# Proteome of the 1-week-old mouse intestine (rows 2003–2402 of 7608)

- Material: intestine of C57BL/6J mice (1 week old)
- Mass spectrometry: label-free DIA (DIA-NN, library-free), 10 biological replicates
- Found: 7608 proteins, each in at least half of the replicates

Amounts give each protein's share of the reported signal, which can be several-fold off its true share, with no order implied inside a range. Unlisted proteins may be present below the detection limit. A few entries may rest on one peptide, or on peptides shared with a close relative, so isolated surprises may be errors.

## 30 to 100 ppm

| Symbol | Accession | Protein |
| --- | --- | --- |
| 1810065E05Rik | Q5NC41 | RIKEN cDNA 1810065E05 gene |
| Aadat | Q9WVM8 | Kynurenine/alpha-aminoadipate aminotransferase, mitochondrial |
| Aars1 | Q8BGQ7 | Alanine--tRNA ligase, cytoplasmic |
| Abcf1 | Q6P542 | ATP-binding cassette sub-family F member 1 |
| Acat2 | Q8CAY6 | Acetyl-CoA acetyltransferase, cytosolic |
| Acot1 | O55137 | Acyl-coenzyme A thioesterase 1 |
| Acox1 | Q9R0H0 | Peroxisomal acyl-coenzyme A oxidase 1 |
| Acsbg1 | Q99PU5 | Long-chain-fatty-acid--CoA ligase ACSBG1 |
| Adam10 | O35598 | Disintegrin and metalloproteinase domain-containing protein 10 |
| Adgre5 | Q9Z0M6 | Adhesion G protein-coupled receptor E5 |
| Adgrg7 | Q8BM96 | Adhesion G-protein coupled receptor G7 |
| Afg3l2 | Q8JZQ2 | Mitochondrial inner membrane m-AAA protease component AFG3L2 |
| Ag2 | Q3UPL5 | Uncharacterized protein C11orf96 homolog |
| Ahctf1 | Q8CJF7 | Protein ELYS |
| Ahcyl1 | Q80SW1 | S-adenosylhomocysteine hydrolase-like protein 1 |
| Ahcyl2 | Q68FL4 | Putative adenosylhomocysteinase 3 |
| Ahnak2 | A0A7N9VR94 | AHNAK nucleoprotein 2 |
| Aifm1 | Q9Z0X1 | Apoptosis-inducing factor 1, mitochondrial |
| Akt1s1 | Q9D1F4 | Proline-rich AKT1 substrate 1 |
| Alad | P10518 | Delta-aminolevulinic acid dehydratase |
| Aldh3a2 | P47740 | Aldehyde dehydrogenase family 3 member A2 |
| Amdhd2 | Q8JZV7 | N-acetylglucosamine-6-phosphate deacetylase |
| Amn | Q99JB7 | Protein amnionless |
| Anxa1 | P10107 | Annexin A1 |
| Aoc1 | Q8JZQ5 | Diamine oxidase [copper-containing] |
| Aoc3 | O70423 | Amine oxidase [copper-containing] 3 |
| Apeh | Q8R146 | Acylamino-acid-releasing enzyme |
| App | P12023 | Amyloid-beta precursor protein |
| Arf6 | P62331 | ADP-ribosylation factor 6 |
| Arhgap17 | Q3UIA2 | Rho GTPase-activating protein 17 |
| Arhgef28 | P97433 | Rho guanine nucleotide exchange factor 28 |
| Arid1a | A2BH40 | AT-rich interactive domain-containing protein 1A |
| Arl3 | Q9WUL7 | ADP-ribosylation factor-like protein 3 |
| Arl6ip5 | Q8R5J9 | PRA1 family protein 3 |
| Asah2 | Q9JHE3 | Neutral ceramidase |
| Atp2b1 | G5E829 | Plasma membrane calcium-transporting ATPase 1 |
| Atp6v0d1 | P51863 | V-type proton ATPase subunit d 1 |
| Atp6v1c1 | Q9Z1G3 | V-type proton ATPase subunit C 1 |
| Atxn7l3b | Q3UD01 | Ataxin-7-like protein 3B |
| Babam1 | Q3UI43 | BRISC and BRCA1-A complex member 1 |
| Bacc1 | Q9DCT6 | BPTF-associated chromatin complex component 1 |
| Bag3 | Q9JLV1 | BAG family molecular chaperone regulator 3 |
| Bcam | Q9R069 | Basal cell adhesion molecule |
| Bid | P70444 | BH3-interacting domain death agonist |
| Blmh | Q8R016 | Bleomycin hydrolase |
| Bsdc1 | Q80Y55 | BSD domain-containing protein 1 |
| Bub3 | Q9WVA3 | Mitotic checkpoint protein BUB3 |
| C2cd6 | A0A5F8MPU3 | Cation channel sperm-associated targeting subunit tau |
| Cab39 | Q06138 | Calcium-binding protein 39 |
| Cadm1 | Q8R5M8 | Cell adhesion molecule 1 |
| Calb1 | P12658 | Calbindin |
| Capn1 | O35350 | Calpain-1 catalytic subunit |
| Cav2 | Q9WVC3 | Caveolin-2 |
| Ccdc144b | E9PVZ3 | Coiled-coil domain-containing 144B |
| Ccdc9 | Q8VC31 | Coiled-coil domain-containing protein 9 |
| Cck | P09240 | Cholecystokinin |
| Ccs | Q9WU84 | Copper chaperone for superoxide dismutase |
| Cd151 | O35566 | CD151 antigen |
| Cd200 | O54901 | OX-2 membrane glycoprotein |
| Cd248 | Q91V98 | Endosialin |
| Cd81 | P35762 | CD81 antigen |
| Cdc26 | Q99JP4 | Anaphase-promoting complex subunit CDC26 |
| Cdc42bpb | Q7TT50 | Serine/threonine-protein kinase MRCK beta |
| Cdkn1c | P49919 | Cyclin-dependent kinase inhibitor 1C |
| Cdkn2aipnl | Q9D211 | CDKN2AIP N-terminal-like protein |
| Celf1 | P28659 | CUGBP Elav-like family member 1 |
| Celsr3 | Q91ZI0 | Cadherin EGF LAG seven-pass G-type receptor 3 |
| Cept1 | Q8BGS7 | Choline/ethanolaminephosphotransferase 1 |
| Ces1c | P23953 | Carboxylesterase 1C |
| Cfap184 | Q9CR92 | Cilia- and flagella-associated protein 184 |
| Chmp2b | Q8BJF9 | Charged multivesicular body protein 2b |
| Chp2 | Q9D869 | Calcineurin B homologous protein 2 |
| Chtop | Q9CY57 | Chromatin target of PRMT1 protein |
| Ciao2a | Q9DCL2 | Cytosolic iron-sulfur assembly component 2A |
| Clca4a | Q6Q473 | Calcium-activated chloride channel regulator 4A |
| Clip1 | Q922J3 | CAP-Gly domain-containing linker protein 1 |
| Clmn | Q8C5W0 | Calmin |
| Cmc1 | Q9CPZ8 | COX assembly mitochondrial protein homolog |
| Cmc2 | Q8K199 | COX assembly mitochondrial protein 2 homolog |
| Coa6 | Q8BGD8 | Cytochrome c oxidase assembly factor 6 homolog |
| Comt | O88587 | Catechol O-methyltransferase |
| Coro1a | O89053 | Coronin-1A |
| Coro2a | Q8C0P5 | Coronin-2A |
| Cplx2 | P84086 | Complexin-2 |
| Cpne3 | Q8BT60 | Copine-3 |
| Cpq | Q9WVJ3 | Carboxypeptidase Q |
| Cpsf7 | Q8BTV2 | Cleavage and polyadenylation specificity factor subunit 7 |
| Crtap | Q9CYD3 | Cartilage-associated protein |
| Cryz | P47199 | Quinone oxidoreductase |
| Cstf2t | Q8C7E9 | Cleavage stimulation factor subunit 2 tau variant |
| Ctsc | P97821 | Dipeptidyl peptidase 1 |
| Cyfip1 | Q7TMB8 | Cytoplasmic FMR1-interacting protein 1 |
| Dctn3 | Q9Z0Y1 | Dynactin subunit 3 |
| Dctn6 | Q9WUB4 | Dynactin subunit 6 |
| Dcun1d1 | Q9QZ73 | DCN1-like protein 1 |
| Ddx46 | Q569Z5 | Probable ATP-dependent RNA helicase DDX46 |
| Dffa | O54786 | DNA fragmentation factor subunit alpha |
| Dhfr | P00375 | Dihydrofolate reductase |
| Dhrs7b | Q99J47 | Dehydrogenase/reductase SDR family member 7B |
| Dhx15 | O35286 | ATP-dependent RNA helicase DHX15 |
| Dnaja1 | P63037 | DnaJ homolog subfamily A member 1 |
| Dnajb1 | Q9QYJ3 | DnaJ homolog subfamily B member 1 |
| Dnajb12 | Q9QYI4 | DnaJ homolog subfamily B member 12 |
| Dnajc2 | P54103 | DnaJ homolog subfamily C member 2 |
| Dnm1 | P39053 | Dynamin-1 |
| Dnpep | Q9Z2W0 | Aspartyl aminopeptidase |
| Dpf2 | Q61103 | Zinc finger protein ubi-d4 |
| Dpp3 | Q99KK7 | Dipeptidyl peptidase 3 |
| Dusp3 | Q9D7X3 | Dual specificity protein phosphatase 3 |
| Dut | Q9CQ43 | Deoxyuridine 5'-triphosphate nucleotidohydrolase |
| Eftud2 | O08810 | 116 kDa U5 small nuclear ribonucleoprotein component |
| Eif3e | P60229 | Eukaryotic translation initiation factor 3 subunit E |
| Eif3m | Q99JX4 | Eukaryotic translation initiation factor 3 subunit M |
| Eif4g2 | Q62448 | Eukaryotic translation initiation factor 4 gamma 2 |
| Eif5b | Q05D44 | Eukaryotic translation initiation factor 5B |
| Eml4 | Q3UMY5 | Echinoderm microtubule-associated protein-like 4 |
| Endod1 | Q8C522 | Endonuclease domain-containing 1 protein |
| Ensa | P60840 | Alpha-endosulfine |
| Eprs1 | Q8CGC7 | Bifunctional glutamate/proline--tRNA ligase |
| Eps8 | Q08509 | Epidermal growth factor receptor kinase substrate 8 |
| Etfrf1 | Q91V16 | Electron transfer flavoprotein regulatory factor 1 |
| Exosc6 | Q8BTW3 | Exosome complex component MTR3 |
| Faah | O08914 | Fatty-acid amide hydrolase 1 |
| Fam3a | Q9D8T0 | Protein FAM3A |
| Fam50a | Q9WV03 | Protein FAM50A |
| Fam98b | Q80VD1 | Protein FAM98B |
| Fbln1 | Q08879 | Fibulin-1 |
| Fhl1 | P97447 | Four and a half LIM domains protein 1 |
| Fkbp9 | Q9Z247 | Peptidyl-prolyl cis-trans isomerase FKBP9 |
| Fnbp1 | Q80TY0 | Formin-binding protein 1 |
| Fnbp1l | Q8K012 | Formin-binding protein 1-like |
| Fuca2 | Q99KR8 | Plasma alpha-L-fucosidase |
| Fxn | O35943 | Frataxin, mitochondrial |
| Gak | Q99KY4 | Cyclin-G-associated kinase |
| Gale | Q8R059 | UDP-glucose 4-epimerase |
| Gars1 | Q9CZD3 | Glycine--tRNA ligase |
| Gdi1 | P50396 | Rab GDP dissociation inhibitor alpha |
| Gid8 | Q9D7M1 | Glucose-induced degradation protein 8 homolog |
| Gipc2 | Q9Z2H7 | PDZ domain-containing protein GIPC2 |
| Git1 | Q68FF6 | ARF GTPase-activating protein GIT1 |
| Gls | D3Z7P3 | Glutaminase kidney isoform, mitochondrial |
| Gltp | Q9JL62 | Glycolipid transfer protein |
| Gm6569 | D3YTM9 | Predicted gene 6569 |
| Gmip | Q6PGG2 | GEM-interacting protein |
| Gng10 | Q9CXP8 | Guanine nucleotide-binding protein G(I)/G(S)/G(O) subunit gamma-10 |
| Gng11 | P61953 | Guanine nucleotide-binding protein G(I)/G(S)/G(O) subunit gamma-11 |
| Golgb1 | E9PVZ8 | Golgi autoantigen, golgin subfamily b, macrogolgin 1 |
| Golph3l | Q8R088 | Golgi phosphoprotein 3-like |
| Gosr2 | O35166 | Golgi SNAP receptor complex member 2 |
| Gpd2 | Q64521 | Glycerol-3-phosphate dehydrogenase, mitochondrial |
| Gpx7 | Q99LJ6 | Glutathione peroxidase 7 |
| Gspt1 | Q8R050 | Eukaryotic peptide chain release factor GTP-binding subunit ERF3A |
| Gstm5 | P48774 | Glutathione S-transferase Mu 5 |
| Guk1 | Q64520 | Guanylate kinase |
| Gyg1 | Q9R062 | Glycogenin-1 |
| H6pd | Q8CFX1 | GDH/6PGL endoplasmic bifunctional protein |
| Hagh | Q99KB8 | Hydroxyacylglutathione hydrolase, mitochondrial |
| Hdac2 | P70288 | Histone deacetylase 2 |
| Hddc2 | Q3SXD3 | 5'-deoxynucleotidase HDDC2 |
| Hexim1 | Q8R409 | Protein HEXIM1 |
| Hnrnpr | Q8VHM5 | Heterogeneous nuclear ribonucleoprotein R |
| Hs1bp3 | Q3TC93 | HCLS1-binding protein 3 |
| Huwe1 | Q7TMY8 | E3 ubiquitin-protein ligase HUWE1 |
| Hypk | Q9CR41 | Huntingtin-interacting protein K |
| Idh3g | P70404 | Isocitrate dehydrogenase [NAD] subunit gamma 1, mitochondrial |
| Ifitm2 | Q99J93 | Interferon-induced transmembrane protein 2 |
| Igfbp7 | Q61581 | Insulin-like growth factor-binding protein 7 |
| Igkv10-96 | A0A140T8M1 | Immunoglobulin kappa variable 10-96 |
| Igkv6-15 | A0A140T8M5 | Immunoglobulin kappa variable 6-15 |
| Ikbip | Q9DBZ1 | Inhibitor of nuclear factor kappa-B kinase-interacting protein |
| Ilk | O55222 | Scaffold protein ILK |
| Iscu | Q9D7P6 | Iron-sulfur cluster assembly enzyme ISCU |
| Isy1 | Q69ZQ2 | Pre-mRNA-splicing factor ISY1 homolog |
| Itgb4 | A2A863 | Integrin beta-4 |
| Jpt1 | P97825 | Jupiter microtubule associated homolog 1 |
| Jup | Q02257 | Junction plakoglobin |
| Kank2 | Q8BX02 | KN motif and ankyrin repeat domain-containing protein 2 |
| Kdm1a | Q6ZQ88 | Lysine-specific histone demethylase 1A |
| Khdrbs3 | Q9R226 | KH domain-containing, RNA-binding, signal transduction-associated protein 3 |
| Krt79 | Q8VED5 | Keratin, type II cytoskeletal 79 |
| Larp4 | Q8BWW4 | La-related protein 4 |
| Lbh | Q9CX60 | Protein LBH |
| Lmod1 | Q8BVA4 | Leiomodin-1 |
| Lonp1 | Q8CGK3 | Lon protease homolog, mitochondrial |
| Lrrc7 | Q80TE7 | Leucine-rich repeat-containing protein 7 |
| Lrrfip2 | Q91WK0 | Leucine-rich repeat flightless-interacting protein 2 |
| Lsp1 | P19973 | Lymphocyte-specific protein 1 |
| Luzp1 | Q8R4U7 | Leucine zipper protein 1 |
| Ly6e | Q64253 | Lymphocyte antigen 6E |
| Lyrm4 | Q8K215 | LYR motif-containing protein 4 |
| Magea6 | O89010 | MAGE family member A6 |
| Magee2 | Q52KG3 | MAGE family member E2 |
| Magoh/Magohb | P61327 | Protein mago nashi homolog |
| Malt1 | Q2TBA3 | Mucosa-associated lymphoid tissue lymphoma translocation protein 1 homolog |
| Map2k2 | Q63932 | Dual specificity mitogen-activated protein kinase kinase 2 |
| Mat2a | Q3THS6 | S-adenosylmethionine synthase isoform type-2 |
| Max | P28574 | Protein max |
| Mbd1 | Q9Z2E2 | Methyl-CpG-binding domain protein 1 |
| Mbd2 | Q9Z2E1 | Methyl-CpG-binding domain protein 2 |
| Mcfd2 | Q8K5B2 | Multiple coagulation factor deficiency protein 2 homolog |
| Mcm3 | P25206 | DNA replication licensing factor MCM3 |
| Mical1 | Q8VDP3 | [F-actin]-monooxygenase MICAL1 |
| Minpp1 | Q9Z2L6 | Multiple inositol polyphosphate phosphatase 1 |
| Mov10 | P23249 | Putative helicase MOV-10 |
| Mprip | P97434 | Myosin phosphatase Rho-interacting protein |
| Mrfap1 | Q9CQL7 | MORF4 family-associated protein 1 |
| Mrpl34 | Q99N91 | Large ribosomal subunit protein bL34m |
| Mrps22 | Q9CXW2 | Small ribosomal subunit protein mS22 |
| Mrps33 | Q9D2R8 | Small ribosomal subunit protein mS33 |
| Msra | Q9D6Y7 | Mitochondrial peptide methionine sulfoxide reductase |
| Mta2 | Q9R190 | Metastasis-associated protein MTA2 |
| Mtfr1l | Q9CWE0 | Mitochondrial fission regulator 1-like |
| Mthfd1 | Q922D8 | C-1-tetrahydrofolate synthase, cytoplasmic |
| Mtnd1 | P03888 | NADH-ubiquinone oxidoreductase chain 1 |
| Mybbp1a | Q7TPV4 | Myb-binding protein 1A |
| Myg1 | Q9JK81 | MYG1 exonuclease |
| Myo18a | Q9JMH9 | Unconventional myosin-XVIIIa |
| Myo1a | O88329 | Unconventional myosin-Ia |
| Myo1e | E9Q634 | Unconventional myosin-Ie |
| Myof | Q69ZN7 | Myoferlin |
| Naaa | Q9D7V9 | N-acylethanolamine-hydrolyzing acid amidase |
| Naprt | Q8CC86 | Nicotinate phosphoribosyltransferase |
| Ndufa10 | Q99LC3 | NADH dehydrogenase [ubiquinone] 1 alpha subcomplex subunit 10, mitochondrial |
| Ndufa11 | Q9D8B4 | NADH dehydrogenase [ubiquinone] 1 alpha subcomplex subunit 11 |
| Ndufa6 | Q9CQZ5 | NADH dehydrogenase [ubiquinone] 1 alpha subcomplex subunit 6 |
| Ndufa9 | Q9DC69 | NADH dehydrogenase [ubiquinone] 1 alpha subcomplex subunit 9, mitochondrial |
| Ndufs7 | Q9DC70 | NADH dehydrogenase [ubiquinone] iron-sulfur protein 7, mitochondrial |
| Necap1 | Q9CR95 | Adaptin ear-binding coat-associated protein 1 |
| Necap2 | Q9D1J1 | Adaptin ear-binding coat-associated protein 2 |
| Nfyb | P63139 | Nuclear transcription factor Y subunit beta |
| Nfyc | P70353 | Nuclear transcription factor Y subunit gamma |
| Nhsl3 | A2A7S8 | NHS-like protein 3 |
| Nipsnap1 | O55125 | Protein NipSnap homolog 1 |
| Nnt | Q61941 | NAD(P) transhydrogenase, mitochondrial |
| Npepps | Q11011 | Puromycin-sensitive aminopeptidase |
| Npr2 | Q6VVW5 | Atrial natriuretic peptide receptor 2 |
| Nrf1 | Q9WU00 | Nuclear respiratory factor 1 |
| Nsf | P46460 | Vesicle-fusing ATPase |
| Nudcd2 | Q9CQ48 | NudC domain-containing protein 2 |
| Nudt4 | Q8R2U6 | Diphosphoinositol polyphosphate phosphohydrolase 2 |
| Nudt9 | Q8BVU5 | ADP-ribose pyrophosphatase, mitochondrial |
| Numbl | O08919 | Numb-like protein |
| Nup153 | E9Q3G8 | Nuclear pore complex protein Nup153 |
| Nup214 | Q80U93 | Nuclear pore complex protein Nup214 |
| Obscn | A2AAJ9 | Obscurin |
| Ocln | Q61146 | Occludin |
| Os9 | Q8K2C7 | Protein OS-9 |
| Ostc | Q78XF5 | Oligosaccharyltransferase complex subunit OSTC |
| P3h1 | Q3V1T4 | Prolyl 3-hydroxylase 1 |
| Papss1 | Q60967 | Bifunctional 3'-phosphoadenosine 5'-phosphosulfate synthase 1 |
| Pbld2 | Q9CXN7 | Phenazine biosynthesis-like domain-containing protein 2 |
| Pbxip1 | Q3TVI8 | Pre-B-cell leukemia transcription factor-interacting protein 1 |
| Pcyt2 | Q922E4 | Ethanolamine-phosphate cytidylyltransferase |
| Pdxk | Q8K183 | Pyridoxal kinase |
| Pfdn4 | Q3UWL8 | Prefoldin subunit 4 |
| Pfkl | P12382 | ATP-dependent 6-phosphofructokinase, liver type |
| Pgm2 | Q7TSV4 | Phosphopentomutase |
| Pgm3 | Q9CYR6 | Phosphoacetylglucosamine mutase |
| Pgm5 | Q8BZF8 | Phosphoglucomutase-like protein 5 |
| Pgp | Q8CHP8 | Glycerol-3-phosphate phosphatase |
| Phactr4 | Q501J7 | Phosphatase and actin regulator 4 |
| Phyhipl | Q8BGT8 | Phytanoyl-CoA hydroxylase-interacting protein-like |
| Pkp3 | Q9QY23 | Plakophilin-3 |
| Plin2 | P43883 | Perilipin-2 |
| Pls3 | Q99K51 | Plastin-3 |
| Plscr1 | Q9JJ00 | Phospholipid scramblase 1 |
| Podxl | Q9R0M4 | Podocalyxin |
| Polr2i | P60898 | DNA-directed RNA polymerase II subunit RPB9 |
| Pon2 | Q62086 | Serum paraoxonase/arylesterase 2 |
| Pon3 | Q62087 | Serum paraoxonase/lactonase 3 |
| Ppie | Q9QZH3 | Peptidyl-prolyl cis-trans isomerase E |
| Ppig | A2AR02 | Peptidyl-prolyl cis-trans isomerase G |
| Ppp1cb | P62141 | Serine/threonine-protein phosphatase PP1-beta catalytic subunit |
| Ppp1r2 | Q9DCL8 | Protein phosphatase inhibitor 2 |
| Ppp6r1 | Q7TSI3 | Serine/threonine-protein phosphatase 6 regulatory subunit 1 |
| Ppt1 | O88531 | Palmitoyl-protein thioesterase 1 |
| Prap1 | Q80XD8 | Proline-rich acidic protein 1 |
| Prelp | Q9JK53 | Prolargin |
| Prep | Q9QUR6 | Prolyl endopeptidase |
| Prkacb | P68181 | cAMP-dependent protein kinase catalytic subunit beta |
| Prmt1 | Q9JIF0 | Protein arginine N-methyltransferase 1 |
| Prorsd1 | Q9D820 | Prolyl-tRNA synthetase associated domain-containing protein 1 |
| Prps2 | Q9CS42 | Ribose-phosphate pyrophosphokinase 2 |
| Prrc1 | Q3UPH1 | Protein PRRC1 |
| Psmb10 | O35955 | Proteasome subunit beta type-10 |
| Psmb6 | Q60692 | Proteasome subunit beta type-6 |
| Psmd1 | Q3TXS7 | 26S proteasome non-ATPase regulatory subunit 1 |
| Psmd11 | Q8BG32 | 26S proteasome non-ATPase regulatory subunit 11 |
| Psmd12 | Q9D8W5 | 26S proteasome non-ATPase regulatory subunit 12 |
| Psmd14 | O35593 | 26S proteasome non-ATPase regulatory subunit 14 |
| Pstpip2 | Q99M15 | Proline-serine-threonine phosphatase-interacting protein 2 |
| Ptgr3 | Q8BGC4 | Prostaglandin reductase-3 |
| Ptk7 | Q8BKG3 | Inactive tyrosine-protein kinase 7 |
| Pum1 | Q80U78 | Pumilio homolog 1 |
| Pygb | Q8CI94 | Glycogen phosphorylase, brain form |
| Q6PIU9 | Q6PIU9 | Uncharacterized protein FLJ45252 homolog |
| Q8C3W1 | Q8C3W1 | Uncharacterized protein C1orf198 homolog |
| Q91Z58 | Q91Z58 | Uncharacterized protein C6orf132 homolog |
| Qars1 | Q8BML9 | Glutamine--tRNA ligase |
| Rab18 | P35293 | Ras-related protein Rab-18 |
| Rab35 | Q6PHN9 | Ras-related protein Rab-35 |
| Rabep2 | Q91WG2 | Rab GTPase-binding effector protein 2 |
| Rabgef1 | Q9JM13 | Rab5 GDP/GTP exchange factor |
| Ranbp3 | Q9CT10 | Ran-binding protein 3 |
| Rap1gds1 | E9Q912 | Rap1 GTPase-GDP dissociation stimulator 1 |
| Rbm27 | Q5SFM8 | RNA-binding protein 27 |
| Rbm42 | Q91V81 | RNA-binding protein 42 |
| Rcc2 | Q8BK67 | Protein RCC2 |
| Rexo2 | Q9D8S4 | Oligoribonuclease, mitochondrial |
| Rfc4 | Q99J62 | Replication factor C subunit 4 |
| Rnaseh2c | Q9CQ18 | Ribonuclease H2 subunit C |
| Rnf181 | Q9CY62 | E3 ubiquitin-protein ligase RNF181 |
| Rnf2 | Q9CQJ4 | E3 ubiquitin-protein ligase RING2 |
| Rnf213 | E9Q555 | E3 ubiquitin-protein ligase RNF213 |
| Rpa2 | Q62193 | Replication protein A 32 kDa subunit |
| Rpia | P47968 | Ribose-5-phosphate isomerase |
| Rpl37a | P61514 | Large ribosomal subunit protein eL43 |
| Rps27l | Q6ZWY3 | Small ribosomal subunit protein eS27-like |
| Rras2 | P62071 | Ras-related protein R-Ras2 |
| Ryr2 | E9Q401 | Ryanodine receptor 2 |
| Safb2 | Q80YR5 | Scaffold attachment factor B2 |
| Samhd1 | Q60710 | Deoxynucleoside triphosphate triphosphohydrolase SAMHD1 |
| Scaf8 | Q6DID3 | SR-related and CTD-associated factor 8 |
| Scgn | Q91WD9 | Secretagogin |
| Scin | Q60604 | Scinderin |
| Scrib | Q80U72 | Protein scribble homolog |
| Sec24a | Q3U2P1 | Protein transport protein Sec24A |
| Sec61a1 | P61620 | Protein transport protein Sec61 subunit alpha isoform 1 |
| Selenoh | Q3UQA7 | Selenoprotein H |
| Sez6l | Q6P1D5 | Seizure 6-like protein |
| Sf3b4 | Q8QZY9 | Splicing factor 3B subunit 4 |
| Sf3b6 | P59708 | Splicing factor 3B subunit 6 |
| Sgpl1 | Q8R0X7 | Sphingosine-1-phosphate lyase 1 |
| Shc1 | P98083 | SHC-transforming protein 1 |
| Shmt2 | Q9CZN7 | Serine hydroxymethyltransferase, mitochondrial |
| Shroom3 | Q9QXN0 | Protein Shroom3 |
| Slc11a2 | P49282 | Natural resistance-associated macrophage protein 2 |
| Slc12a2 | P55012 | Solute carrier family 12 member 2 |
| Slc25a13 | Q9QXX4 | Electrogenic aspartate/glutamate antiporter SLC25A13, mitochondrial |
| Slc37a4 | A0A1L1SUI3 | Solute carrier family 37 (glucose-6-phosphate transporter), member 4 |
| Slc44a3 | Q921V7 | Choline transporter-like protein 3 |
| Slfn5 | Q8CBA2 | Schlafen family member 5 |
| Smad2 | Q62432 | Mothers against decapentaplegic homolog 2 |
| Smap2 | Q7TN29 | Stromal membrane-associated protein 2 |
| Snrpd1 | P62315 | Small nuclear ribonucleoprotein Sm D1 |
| Snx4 | Q91YJ2 | Sorting nexin-4 |
| Spcs2 | Q9CYN2 | Signal peptidase complex subunit 2 |
| Spcs3 | Q6ZWQ7 | Signal peptidase complex subunit 3 |
| Src | P05480 | Proto-oncogene tyrosine-protein kinase Src |
| Srp54c | E9PXC0 | Signal recognition particle 54 kDa protein |
| Ssrp1 | Q08943 | FACT complex subunit SSRP1 |
| St3gal1 | P54751 | CMP-N-acetylneuraminate-beta-galactosamide-alpha-2,3-sialyltransferase 1 |
| Stoml2 | Q99JB2 | Stomatin-like protein 2, mitochondrial |
| Strn | O55106 | Striatin |
| Stt3b | Q3TDQ1 | Dolichyl-diphosphooligosaccharide--protein glycosyltransferase subunit STT3B |
| Stx6 | Q9JKK1 | Syntaxin-6 |
| Syne2 | Q6ZWQ0 | Nesprin-2 |
| Tacc2 | Q9JJG0 | Transforming acidic coiled-coil-containing protein 2 |
| Taco1 | Q8K0Z7 | Translational activator of cytochrome c oxidase 1 |
| Tafazzin | Q91WF0 | Tafazzin |
| Tbc1d1 | Q60949 | TBC1 domain family member 1 |
| Tbcb | Q9D1E6 | Tubulin-folding cofactor B |
| Tbcel | Q8C5W3 | Tubulin-specific chaperone cofactor E-like protein |
| Tgfb1i1 | Q62219 | Transforming growth factor beta-1-induced transcript 1 protein |
| Tm9sf4 | Q8BH24 | Transmembrane 9 superfamily member 4 |
| Tmc4 | Q7TQ65 | Voltage-gated chloride channel TMC4 |
| Tmed7 | D3YZZ5 | Transmembrane p24-trafficking protein 7 |
| Tmx4 | Q8C0L0 | Thioredoxin-related transmembrane protein 4 |
| Tnpo1 | Q8BFY9 | Transportin-1 |
| Top1 | Q04750 | DNA topoisomerase 1 |
| Trip10 | Q8CJ53 | Cdc42-interacting protein 4 |
| Try5 | Q9QUK9 | Trypsin-5 |
| Tsfm | Q9CZR8 | Elongation factor Ts, mitochondrial |
| Tsn | Q62348 | Translin |
| Tspan31 | Q9CQ88 | Tetraspanin-31 |
| Tstd1 | E9PY03 | Thiosulfate sulfurtransferase (rhodanese)-like domain-containing 1 |
| Tubg1 | P83887 | Tubulin gamma-1 chain |
| Twf1 | Q91YR1 | Twinfilin-1 |
| Txnrd1 | Q9JMH6 | Thioredoxin reductase 1, cytoplasmic |
| Uba2 | Q9Z1F9 | SUMO-activating enzyme subunit 2 |
| Ube2g1 | P62254 | Ubiquitin-conjugating enzyme E2 G1 |
| Ube3a | O08759 | Ubiquitin-protein ligase E3A |
| Ubxn7 | Q6P5G6 | UBX domain-containing protein 7 |
| Ugt1a1 | Q63886 | UDP-glucuronosyltransferase 1A1 |
| Ugt2b34 | Q8K154 | UDP-glucuronosyltransferase |
| Umps | P13439 | Uridine 5'-monophosphate synthase |
| Uqcc2 | Q9CQY6 | Ubiquinol-cytochrome c reductase complex assembly factor 2 |
| Vars1 | Q9Z1Q9 | Valine--tRNA ligase |
| Vps28 | Q9D1C8 | Vacuolar protein sorting-associated protein 28 homolog |
| Vta1 | Q9CR26 | Vacuolar protein sorting-associated protein VTA1 homolog |
| Vti1a | O89116 | Vesicle transport through interaction with t-SNAREs homolog 1A |
| Washc1 | Q8VDD8 | WASH complex subunit 1 |
| Washc3 | Q9CR27 | WASH complex subunit 3 |
| Wfdc18 | P62810 | WAP four-disulfide core domain protein 18 |
| Wipf1 | Q8K1I7 | WAS/WASL-interacting protein family member 1 |
| Wtap | Q9ER69 | Pre-mRNA-splicing regulator WTAP |
| Xrcc3 | Q9CXE6 | DNA repair protein XRCC3 |
| Zbp1 | Q9QY24 | Z-DNA-binding protein 1 |
| Zc3h18 | Q0P678 | Zinc finger CCCH domain-containing protein 18 |
| Zpr1 | Q62384 | Zinc finger protein ZPR1 |